Title: Schizosaccharomyces pombe asn1, Probable asparagine synthetase [glutamine-hydrolyzing]

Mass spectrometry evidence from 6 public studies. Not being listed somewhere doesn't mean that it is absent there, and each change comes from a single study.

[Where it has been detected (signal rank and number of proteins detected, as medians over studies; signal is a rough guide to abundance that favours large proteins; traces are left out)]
- cultured cells	#58 of 1800 (4 studies, 55 to 110)

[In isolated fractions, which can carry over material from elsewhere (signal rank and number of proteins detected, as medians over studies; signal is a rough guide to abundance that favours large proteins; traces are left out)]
- cultured cells, culture medium	#550 of 2800 (1 study)

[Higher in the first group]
- phosphate starvation for 12 h vs phosphate-replete medium — culture medium of Schizosaccharomyces pombe cells grown in defined synthetic medium for 12 h — 5.1x (n=3)

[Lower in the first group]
- phosphate-free medium for 8 h vs before starvation — Schizosaccharomyces pombe whole-cell lysates — 1.5x
- phosphate-free medium for 12 h vs before starvation — Schizosaccharomyces pombe whole-cell lysates — 1.8x
- phosphate-free medium for 24 h vs before starvation — Schizosaccharomyces pombe whole-cell lysates — 2.3x